Canis lupus TMOD2, Tropomodulin 2

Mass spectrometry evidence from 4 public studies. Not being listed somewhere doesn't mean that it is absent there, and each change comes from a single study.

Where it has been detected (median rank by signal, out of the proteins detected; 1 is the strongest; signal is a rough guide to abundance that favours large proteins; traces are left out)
• endothelial colony-forming cells: no. 830 of 7200 (1 study)
• MDCK cells (Canis lupus familiaris with Influenza A virus): no. 700 of 1300 (1 study)
• SI-6 cells (Canis lupus familiaris with Influenza A virus): no. 740 of 1300 (1 study)
• mammary tumor: no. 1200 of 2000 (1 study)

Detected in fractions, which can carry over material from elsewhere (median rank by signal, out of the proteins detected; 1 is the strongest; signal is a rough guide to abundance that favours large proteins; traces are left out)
• distal colon, mucus: no. 850 of 3600 (1 study)
• proximal colon, mucus: no. 860 of 3200 (1 study)